# Copper homeostasis protein cutC homolog (CUTC) in Sus scrofa

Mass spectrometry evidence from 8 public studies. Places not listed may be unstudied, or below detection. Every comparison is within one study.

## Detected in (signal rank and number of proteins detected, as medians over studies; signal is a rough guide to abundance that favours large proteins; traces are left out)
  sperm; no. 550 of 1700 (1 study)
  sperm; no. 660 of 1500 (2 studies, 630 to 690)
  pancreas; no. 2500 of 6500 (2 studies, 1800 to 3300)
  liver; no. 2700 of 5600 (1 study)
  pituitary gland; no. 3800 of 6400 (1 study)
  pancreatic ductal organoids; no. 4500 of 8300 (1 study)